# Large ribosomal subunit protein uL13c (RPL13) in Arabidopsis thaliana [Q9SYL9]

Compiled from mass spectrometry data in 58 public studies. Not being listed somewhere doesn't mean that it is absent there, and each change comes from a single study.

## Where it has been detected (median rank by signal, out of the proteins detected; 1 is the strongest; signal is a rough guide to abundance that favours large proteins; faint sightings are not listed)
seedling | rank 660 of 3900 (20 studies, middle half 430 to 860)
leaf | rank 660 of 2600 (13 studies, middle half 350 to 790)
whole plant | rank 1000 of 4600 (5 studies, 83 to 1400)
rosette | rank 1000 of 3800 (3 studies, 530 to 1200)
shoot | rank 1400 of 4400 (5 studies, 280 to 3700)
seedling (Arabidopsis thaliana with Actinacidiphila cocklensis) | rank 1100 of 2400 (1 study)
seedling (Arabidopsis thaliana with Actinacidiphila bryophytorum) | rank 1200 of 2400 (1 study)
seed | rank 2400 of 4600 (2 studies, 950 to 3900)

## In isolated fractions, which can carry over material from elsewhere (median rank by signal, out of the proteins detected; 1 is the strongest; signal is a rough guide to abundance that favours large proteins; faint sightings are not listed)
seed, monosomes | rank 300 of 6300 (1 study)
inflorescence, nuclei-enriched extract | rank 270 of 3200 (1 study)
leaf, cell wall | rank 250 of 2300 (1 study)
leaf nuclei, nuclear extract | rank 200 of 1600 (1 study)
leaf, thylakoid BN-PAGE band 2 | rank 120 of 440 (1 study)
leaf, thylakoid BN-PAGE band 1 | rank 130 of 460 (1 study)
leaf, chloroplasts | rank 220 of 1400 (1 study)
leaf, ammonium sulfate fraction | rank 280 of 1300 (1 study)
shoot, thylakoids | rank 440 of 2600 (1 study)
leaf, membranes | rank 730 of 2600 (1 study)

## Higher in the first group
48 h vs 26 h after imbibition — seeds of Arabidopsis thaliana Col-0 — 4.6x (n=3)
72 h vs 48 h after imbibition — seeds of Arabidopsis thaliana Col-0 — 5x (n=3)
clpc1 mutant vs wild type — seedlings of Arabidopsis thaliana Col-0 — 1.5x (n=3)
24 h white light vs 0 h (etiolated) — whole seedlings of Arabidopsis thaliana Col-0 grown 3 days in the dark — 4.7x (n=3)
48 h white light vs 0 h (etiolated) — whole seedlings of Arabidopsis thaliana Col-0 grown 3 days in the dark — 7.6x (n=3)
72 h white light vs 0 h (etiolated) — whole seedlings of Arabidopsis thaliana Col-0 grown 3 days in the dark — 6.1x (n=3)
96 h white light vs 0 h (etiolated) — whole seedlings of Arabidopsis thaliana Col-0 grown 3 days in the dark — 6x (n=3)
chs5 mutant vs Col-0 wild type, both mock-inoculated — axenic Arabidopsis thaliana seedlings grown in vitro for 24 days — 1.6x (n=3)
48 h phosphate resupply vs continued phosphate starvation — shoots of Arabidopsis thaliana seedlings — 2.5x (n=4)
light-grown vs dark-grown — Arabidopsis thaliana cell suspension cultures — quantified only in light (n=4)
carbon starvation vs control with carbon — Arabidopsis thaliana Col-0 plants — 1.8x (n=4)
carbon starvation vs control with carbon, in atg8 nine-gene mutant — Arabidopsis thaliana plants — 1.7x (n=4)

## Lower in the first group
simultaneous copper and iron deficiency vs control — rosette leaves of hydroponically grown Arabidopsis thaliana Col-0 plants — 1.9x (n=4)
Cvi-0 vs Col-0, imbibed seeds, monosomal fraction — seeds of Arabidopsis thaliana accession Cvi-0 vs seeds of Arabidopsis thaliana accession Col-0 — 6.4x (n=3)
gun1-101 clpc1 double mutant (20 days) vs wild type (11 days) — seedlings of Arabidopsis thaliana Col-0 — 1.7x (n=3)
bpg2 mutant with heterozygous uS10c deletion vs wild type — 3-day-old Arabidopsis thaliana seedlings — 2.4x (n=3)
150 mM NaCl for 2 days vs untreated, in Col-0 — seedlings of Arabidopsis thaliana Col-0 — 4.2x (n=3)
rof1 rof2 double mutant vs wild type, both at 22 °C — rof1 rof2 double mutant Arabidopsis thaliana seedlings vs wild-type Arabidopsis thaliana seedlings — 2.3x (n=3)
lincomycin vs untreated, in Col-0 — 6-day-old Arabidopsis thaliana Col-0 seedlings — 8.1x (n=3)
var1-1 mutant vs wild type, under cold stress at 12 °C — whole Arabidopsis thaliana plants — 2.7x (n=3)
nitrogen starvation vs control with nitrogen — Arabidopsis thaliana Col-0 plants — 2.9x (n=4)
nitrogen starvation vs control with nitrogen, in atg5 knockout — Arabidopsis thaliana plants — 5.1x (n=4)
nitrogen starvation vs control with nitrogen, in atg7 knockout — Arabidopsis thaliana plants — 4.5x (n=4)
nitrogen starvation vs control with nitrogen, in atg8 nine-gene mutant — Arabidopsis thaliana plants — 3.6x (n=4)

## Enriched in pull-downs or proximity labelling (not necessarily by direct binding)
YFP-RH3 pull-down vs untransformed control, Pst DC3000 (HopZ1a) inoculated — anti-GFP pull-downs from leaves of adult Arabidopsis thaliana plants inoculated with Pseudomonas syringae pv. tomato DC3000 (HopZ1a) — quantified only in RH3 HopZ1a (n=3)
AP1 pull-down vs YFP alone — GFP-trap pull-downs from nuclei of Arabidopsis thaliana shoot tissue — 4.5x (n=3)